**PC 15:0_18:0**

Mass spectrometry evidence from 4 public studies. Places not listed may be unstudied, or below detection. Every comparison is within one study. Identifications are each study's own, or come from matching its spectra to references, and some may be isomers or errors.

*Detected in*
tongue (Homo sapiens) | 1 study
HCT116 spheroids (Homo sapiens) | 1 study
HT-29 spheroids (Homo sapiens) | 1 study
aortic valve (Homo sapiens) | 1 study
cultured cells (Mycoplasma mycoides) | 1 study

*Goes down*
cerulenin (IC50, 48 h) vs control, in human HCT 116 colorectal cancer spheroids: 3.3× (n=5)